Oryza sativa Os01g0783500 – Os01g0783500 protein [A0A0N7KDV4]

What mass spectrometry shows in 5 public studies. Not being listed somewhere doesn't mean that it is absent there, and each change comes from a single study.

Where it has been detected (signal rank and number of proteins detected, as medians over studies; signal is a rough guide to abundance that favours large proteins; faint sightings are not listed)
seed: #1500 of 6000 (1 study)
seedling: #2700 of 4200 (1 study)
shoot (Oryza sativa with Rhizoctonia solani): #2800 of 4300 (1 study)
shoot: #3000 of 4300 (1 study)
leaf: #4400 of 7800 (3 studies, 1300 to 6900)

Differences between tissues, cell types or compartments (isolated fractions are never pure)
seed vs leaf — Oryza sativa — 4.3x higher (n=3)